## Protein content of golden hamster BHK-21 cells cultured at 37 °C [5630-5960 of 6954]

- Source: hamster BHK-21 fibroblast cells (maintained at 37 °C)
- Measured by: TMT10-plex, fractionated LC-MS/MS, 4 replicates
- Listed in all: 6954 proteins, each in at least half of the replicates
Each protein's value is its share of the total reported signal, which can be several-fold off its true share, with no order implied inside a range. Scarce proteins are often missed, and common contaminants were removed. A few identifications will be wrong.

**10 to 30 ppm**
gene name	name
Acta1	Actin alpha skeletal muscle
Akr1e2	1 5-anhydro-D-fructose reductase
Angel2	Protein angel homolog 2 isoform X2
Arhgef17	Rho guanine nucleotide exchange factor 17
Bub1b	Mitotic checkpoint serine/threonine-protein kinase BUB1 beta
Caap1	Caspase activity and apoptosis inhibitor 1
Ccdc97	Coiled-coil domain-containing protein 97
Cdc42ep4	Cdc42 effector protein 4
Cep192	Centrosomal protein of 192 kDa isoform X2
Chd9	DNA helicase
Crebbp	histone acetyltransferase
Ctdnep1	protein-serine/threonine phosphatase
CUNH1orf53	Uncharacterized protein C1orf53 homolog
Dhx35	RNA helicase
Dnah8	Dynein heavy chain 8 axonemal
Eaf1	ELL-associated factor 1
Emc6	ER membrane protein complex subunit 6
Endog	Endonuclease
Gabpb2	GA-binding protein subunit beta-2
Gtpbp8	GTP-binding protein 8
Has2	Hyaluronan synthase 2
Hax1	HCLS1-associated protein X-1
Hs6st1	Heparan-sulfate 6-O-sulfotransferase
Ing2	Inhibitor of growth protein
Kcnn4	Intermediate conductance calcium-activated potassium channel protein 4
Kdm1b	Lysine-specific histone demethylase 1B
Kiaa0754	Uncharacterized protein KIAA0754 homolog
Klhl11	Kelch-like protein 11
Lipa	Lipase
LOC101828698	SEC14-like protein 1
LOC101830200	Cytochrome c oxidase assembly factor 6 homolog
LOC101834441	PRELI domain-containing protein 1 mitochondrial
LOC101836590	Rho guanine nucleotide exchange factor 11
LOC110340248	Histone H2A
LOC110341085	Sepiapterin reductase-like
Mef2a	Myocyte-specific enhancer factor 2A
Mien1	Migration and invasion enhancer 1
Mkl2	MKL/myocardin-like protein 2
Ndst1	Bifunctional heparan sulfate N-deacetylase/N-sulfotransferase 1
Pafah1b2	Platelet-activating factor acetylhydrolase IB subunit alpha2
Pfkfb3	6-phosphofructo-2-kinase/fructose-2 6-bisphosphatase 3 isoform X5
Pgpep1	Pyroglutamyl-peptidase I
Plxna3	Plexin-A3 isoform X2
Pmm1	Phosphomannomutase
Pop4	Ribonuclease P protein subunit p29
R3hdm1	R3H domain-containing protein 1 isoform X7
Rbx1	E3 ubiquitin-protein ligase RBX1
Rgs10	Regulator of G-protein signaling 10 isoform X2
Ripk2	Receptor-interacting serine/threonine-protein kinase 2
Sec14l1	SEC14-like protein 1 isoform X2
Slc27a1	long-chain-fatty-acid--CoA ligase
Slc35a3	UDP-N-acetylglucosamine transporter
Snx33	Sorting nexin
Srxn1	sulfiredoxin
Strbp	Spermatid perinuclear RNA-binding protein
Sumo2	Small ubiquitin-related modifier 2 isoform X1
Supt20h	Transcription factor SPT20 homolog isoform X2
Synpo2l	Synaptopodin 2-like protein
Tmem120a	Ion channel TACAN
Tmem57	Macoilin
Tmem67	Meckelin
Trappc10	Trafficking protein particle complex subunit 10
Ube2t	E2 ubiquitin-conjugating enzyme
Vps72	Vacuolar protein sorting-associated protein 72 homolog
Wdr45b	WD repeat domain phosphoinositide-interacting protein 3
Zcchc11	RNA uridylyltransferase

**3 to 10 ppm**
gene name	name
Aar2	Protein AAR2 homolog
Acaa1	3-ketoacyl-CoA thiolase peroxisomal
Acbd4	Acyl-CoA-binding domain-containing protein 4 isoform X2
Adcy6	adenylate cyclase
Adcy7	adenylate cyclase
Ahsa2	Activator of 90 kDa heat shock protein ATPase homolog 2 isoform X4
Aig1	Androgen-induced gene 1 protein isoform X6
Akt3	RAC-gamma serine/threonine-protein kinase isoform X2
Amph	Amphiphysin isoform X2
Ankrd40	Ankyrin repeat domain-containing protein 40
Anxa6	Annexin
Ap4e1	AP-4 complex subunit epsilon
Apbb2	Amyloid beta A4 precursor protein-binding family B member 2 isoform X5
Apc	Adenomatous polyposis coli protein isoform X8
Arid5b	AT-rich interactive domain-containing protein 5B
Arl6ip1	ADP-ribosylation factor-like protein 6-interacting protein 1
Asf1b	Histone chaperone ASF1B
Atg101	Autophagy-related protein 101
Aurkb	Aurora kinase
Bap1	Ubiquitin carboxyl-terminal hydrolase BAP1
C1qtnf6	Complement C1q tumor necrosis factor-related protein 6
Cacul1	CDK2-associated and cullin domain-containing protein 1 isoform X2
Casp8ap2	CASP8-associated protein 2
Ccdc51	Coiled-coil domain-containing protein 51
Ccm2	Cerebral cavernous malformations 2 protein
Cdh15	Cadherin-15
Cdyl2	Chromodomain Y-like protein 2
Cenpb	Major centromere autoantigen B
Cep250	Centrosome-associated protein CEP250
Cep350	Centrosome-associated protein 350
Cep97	Centrosomal protein of 97 kDa
Chchd1	Coiled-coil-helix-coiled-coil-helix domain-containing protein 1
Chd1l	Chromodomain-helicase-DNA-binding protein 1-like
Chd7	DNA helicase
Chtf8	Chromosome transmission fidelity protein 8 homolog
Cnnm2	Metal transporter
Cnot7	CCR4-NOT transcription complex subunit 7
Col3a1	Collagen alpha-1(III) chain
Copz2	Coatomer subunit zeta
Cpe	Carboxypeptidase E
Cpeb2	Cytoplasmic polyadenylation element-binding protein 2 isoform X2
CUNH17orf49	Chromatin complexes subunit BAP18 isoform X3
CUNH17orf80	Uncharacterized protein C17orf80 homolog isoform X2
CUNH7orf25	UPF0415 protein C7orf25 homolog
CUNH7orf43	Trafficking protein particle complex subunit 14
CUNH8orf33	UPF0488 protein C8orf33 homolog
Derl2	Derlin
Dgka	Diacylglycerol kinase
Dlg5	Disks large homolog 5 isoform X3
Dnajc17	DnaJ homolog subfamily C member 17 isoform X1
Dpm3	Dolichol-phosphate mannosyltransferase subunit 3
Dpysl4	Dihydropyrimidinase-related protein 4
Dtd2	D-aminoacyl-tRNA deacylase
Dusp27	Inactive dual specificity phosphatase 27
Dvl2	Segment polarity protein dishevelled homolog DVL-2
Edrf1	Erythroid differentiation-related factor 1 isoform X3
Ei24	Etoposide-induced protein 2.4 homolog
Enpp1	Ectonucleotide pyrophosphatase/phosphodiesterase family member 1 isoform X2
Enpp4	bis(5'-adenosyl)-triphosphatase
Epg5	Ectopic P granules protein 5 homolog isoform X2
Ercc4	DNA repair endonuclease XPF
Erf	ETS domain-containing transcription factor ERF
Fadd	FAS-associated death domain protein
Fam118a	Protein FAM118A isoform X4
Fas	Tumor necrosis factor receptor superfamily member 6
Fchsd1	F-BAR and double SH3 domains protein 1 isoform X3
Fchsd2	F-BAR and double SH3 domains protein 2 isoform X2
Fig4	Polyphosphoinositide phosphatase
Flad1	FAD synthase
Foxp4	Forkhead box protein P4 isoform X2
Gatd1	Glutamine amidotransferase-like class 1 domain-containing protein 1
Gfod1	Glucose-fructose oxidoreductase domain-containing protein 1 isoform X1
Gli3	Transcriptional activator GLI3
Glrx2	Glutaredoxin-2 mitochondrial
Glul	Glutamine synthetase
Gtf2h1	General transcription factor IIH subunit 1
Hdac4	Histone deacetylase
Hdac5	Histone deacetylase
Hebp1	Heme-binding protein 1
Higd2a	HIG1 domain family member 2A mitochondrial
Hikeshi	Protein Hikeshi
Homer2	Homer protein homolog 2 isoform X2
Hoxa10	Homeobox protein Hox-A10 isoform X1
Hspb11	Intraflagellar transport protein 25 homolog
HtrA1	Serine protease
Iba57	Transferase CAF17 mitochondrial
Ice2	Little elongation complex subunit 2 isoform X4
Ilf3	Interleukin enhancer-binding factor 3 isoform X5
Ing3	Inhibitor of growth protein
Ip6k1	Kinase
Kat6a	Histone acetyltransferase
Kcnn3	Small conductance calcium-activated potassium channel protein 3
Kctd5	BTB/POZ domain-containing protein KCTD5
Klhdc2	Kelch domain-containing protein 2
Klhl40	Kelch-like protein 40
Klhl7	Kelch-like protein 7
Kras	
Kyat1	Kynurenine--oxoglutarate transaminase 1 isoform X5
Lfng	Beta-1 3-N-acetylglucosaminyltransferase
Lix1l	LIX1-like protein
Lmf1	Lipase maturation factor
LOC101825589	AP-3 complex subunit sigma-2
LOC101825978	Histone H1t
LOC101826421	Zinc finger protein 58-like
LOC101827311	Protein lin-9 homolog
LOC101828171	Factor VIII intron 22 protein
LOC101830586	Protein Hook homolog 2-like isoform X2
LOC101831864	Protein HIRA
LOC101834487	Melanoma-associated antigen B4-like
LOC101834814	Cytochrome c oxidase assembly factor 4 homolog mitochondrial
LOC101836082	Kinesin-like protein KIF13A
LOC101836904	Cytochrome c oxidase assembly protein COX11 mitochondrial
LOC101838204	MORF4 family-associated protein 1
LOC101839609	Intermediate filament family orphan 1-like
LOC101840071	Dedicator of cytokinesis protein 11-like
LOC101840908	ATP-dependent DNA helicase Q5
LOC101841130	Lysosomal membrane ascorbate-dependent ferrireductase CYB561A3
LOC101841659	Protein FAM111A-like
LOC101843123	RING finger protein 214
LOC101843444	Trafficking protein particle complex subunit 9
LOC101844224	Myosin regulatory light chain 12B
LOC101844257	TBC1 domain family member 7
LOC106022820	Protein FRA10AC1 homolog isoform X2
LOC106022979	Diacylglycerol kinase
LOC106023276	Methanethiol oxidase
LOC110342952	Calcium/calmodulin-dependent protein kinase type 1D-like
LOC110343394	Cullin-4B-like
Lox	Lysyl oxidase homolog
Lpin2	phosphatidate phosphatase
Lrp12	Low-density lipoprotein receptor-related protein 12 isoform X2
Lrp8	Low-density lipoprotein receptor-related protein 8 isoform X13
Lyst	Lysosomal-trafficking regulator isoform X2
Mad2l1bp	MAD2L1-binding protein
Man2a2	Alpha-mannosidase
Map3k20	Mitogen-activated protein kinase kinase kinase 20
Map4k4	non-specific serine/threonine protein kinase
Mapk7	Mitogen-activated protein kinase
Mapkap1	Target of rapamycin complex 2 subunit MAPKAP1
Mcc	Colorectal mutant cancer protein isoform X2
Mcrs1	Microspherule protein 1 isoform X2
Med10	Mediator of RNA polymerase II transcription subunit 10
Mef2d	Myocyte-specific enhancer factor 2D isoform X3
Mief1	Mitochondrial elongation factor 1
Mier3	Mesoderm induction early response protein 3 isoform X2
Miga2	Mitoguardin 2
Mks1	Meckel syndrome type 1 protein isoform X1
Mob2	MOB kinase activator 2
Mospd1	Motile sperm domain-containing protein 1
Mrm2	rRNA methyltransferase 2 mitochondrial
Mtmr3	Phosphatidylinositol-3-phosphate phosphatase
Mylk	Myosin light chain kinase smooth muscle
Naaa	N-acylethanolamine-hydrolyzing acid amidase
Naf1	H/ACA ribonucleoprotein complex non-core subunit NAF1
Naprt	Nicotinate phosphoribosyltransferase
Nat1	arylamine N-acetyltransferase
Nbeal1	Neurobeachin-like protein 1
Ncoa7	Nuclear receptor coactivator 7 isoform X2
ND5	NADH-ubiquinone oxidoreductase chain 5
Neurl4	Neuralized-like protein 4 isoform X3
Ngrn	Neugrin
Nhsl1	NHS-like protein 1
Nkiras2	NF-kappa-B inhibitor-interacting Ras-like protein 2
Nktr	peptidylprolyl isomerase
Nol3	Nucleolar protein 3 isoform X2
Nudt3	diphosphoinositol-polyphosphate diphosphatase
Oxa1l	Mitochondrial inner membrane protein OXA1L
Paip2b	Polyadenylate-binding protein-interacting protein 2B
Parp2	Poly [ADP-ribose] polymerase
Pdcl	Phosducin-like protein isoform X2
Pex6	Peroxisome biogenesis factor 6
Phlda3	Pleckstrin homology-like domain family A member 3
Pigx	Phosphatidylinositol-glycan biosynthesis class X protein
Plcb1	1-phosphatidylinositol 4 5-bisphosphate phosphodiesterase
Plekhb2	Pleckstrin homology domain-containing family B member 2
Plekhh3	Pleckstrin homology domain-containing family H member 3 isoform X2
Pms1	PMS1 protein homolog 1
Polg2	DNA polymerase subunit gamma-2 mitochondrial isoform X2
Polr2j	DNA-directed RNA polymerase II subunit RPB11-a
Pou2f2	POU domain protein
Ppp4r1	Serine/threonine-protein phosphatase 4 regulatory subunit 1
Prmt7	Protein arginine N-methyltransferase
Psmf1	Proteasome inhibitor PI31 subunit
Ptp4a1	Protein tyrosine phosphatase type IVA 1
Ptpn21	Tyrosine-protein phosphatase non-receptor type
Pus7l	Pseudouridylate synthase 7 homolog-like protein
R3hdm4	R3H domain-containing protein 4 isoform X1
Rad18	RING-type E3 ubiquitin transferase
Ralgapa1	Ral GTPase-activating protein subunit alpha-1 isoform X1
Rdh10	NADP-retinol dehydrogenase
Retreg3	Protein FAM134C
Ric8b	Synembryn
Ring1	RING-type E3 ubiquitin transferase
Rnase4	Ribonuclease 4
Rnasel	2-5A-dependent ribonuclease isoform X1
Rnaset2	Ribonuclease T2
Rnf126	RING-type E3 ubiquitin transferase
Rnf14	RBR-type E3 ubiquitin transferase
Rp9	Retinitis pigmentosa 9 protein
Rpa3	Replication protein A 14 kDa subunit
Rps27	40S ribosomal protein S27
Rxrb	Retinoic acid receptor RXR-beta
Ryk	Tyrosine-protein kinase RYK
Samd1	Atherin
Scarf2	Scavenger receptor class F member 2
Secisbp2	Selenocysteine insertion sequence-binding protein 2
Ska2	Spindle and kinetochore-associated protein 2
Slbp	Histone RNA hairpin-binding protein isoform X1
Slc25a17	Peroxisomal membrane protein PMP34
Slc25a46	Solute carrier family 25 member 46 isoform X1
Slc30a9	Proton-coupled zinc antiporter SLC30A9 mitochondrial
Slc35e1	Solute carrier family 35 member E1
Slc7a6os	Probable RNA polymerase II nuclear localization protein SLC7A6OS
Smad5	Mothers against decapentaplegic homolog
Smarcal1	SWI/SNF-related matrix-associated actin-dependent regulator of chromatin subfamily A-like protein 1
Smcr8	Guanine nucleotide exchange protein SMCR8
Spata5l1	Spermatogenesis-associated protein 5-like protein 1 isoform X1
Spire1	Protein spire homolog 1 isoform X5
Spns1	Protein spinster homolog 1
Srrm1	Serine/arginine repetitive matrix protein 1 isoform X2
Ssc5d	Soluble scavenger receptor cysteine-rich domain-containing protein SSC5D isoform X2
Stard3nl	MLN64 N-terminal domain homolog
Stxbp2	Syntaxin-binding protein 2
Stxbp5	Syntaxin-binding protein 5
Sugct	Succinate--hydroxymethylglutarate CoA-transferase isoform X1
Synj2bp	Synaptojanin-2-binding protein
Tada3	Transcriptional adapter 3
Taf10	Transcription initiation factor TFIID subunit 10
Taf4	Transcription initiation factor TFIID subunit 4
Taf5l	TAF5-like RNA polymerase II p300/CBP-associated factor-associated factor 65 kDa subunit 5L
Tbc1d22a	TBC1 domain family member 22A isoform X3
Tbc1d25	TBC1 domain family member 25 isoform X1
Tbc1d31	TBC1 domain family member 31
Tbpl1	TATA box-binding protein-like 1
Tceanc2	Transcription elongation factor A N-terminal and central domain-containing protein 2
Tgfbr1	TGF-beta receptor type-1
Thumpd2	THUMP domain-containing protein 2 isoform X2
Timm17a	Mitochondrial import inner membrane translocase subunit TIM17
Tjp2	Tight junction protein ZO-2 isoform X1
Tldc1	MTOR-associated protein MEAK7
Tmem132a	Transmembrane protein 132A isoform X2
Tmem41a	Transmembrane protein 41A isoform X3
Tmem51	Transmembrane protein 51
Tnnc2	Troponin C skeletal muscle
Tnrc6a	Trinucleotide repeat-containing gene 6A protein isoform X3
Tom1l2	TOM1-like protein 2 isoform X6
Tprg1l	Tumor protein p63-regulated gene 1-like protein
Tpst1	Protein-tyrosine sulfotransferase
Trafd1	TRAF-type zinc finger domain-containing protein 1
Trim59	Tripartite motif-containing protein 59
Trim66	Tripartite motif-containing protein 66
Trpa1	Transient receptor potential cation channel subfamily A member 1
Ttc39b	Tetratricopeptide repeat protein 39B
Ttc7a	Tetratricopeptide repeat protein 7A
Ube2e3	E2 ubiquitin-conjugating enzyme
Ubxn2b	UBX domain-containing protein 2B
Uck1	Uridine-cytidine kinase
Unc119	Protein unc-119 homolog A
Usf2	Upstream stimulatory factor 2
Usp6nl	USP6 N-terminal-like protein
Vma21	Vacuolar ATPase assembly integral membrane protein VMA21 isoform X2
Xk	XK-related protein
Zfand5	AN1-type zinc finger protein 5
Znf106	Zinc finger protein 106
Znf451	E3 SUMO-protein ligase ZNF451 isoform X1
Znf593	Zinc finger protein 593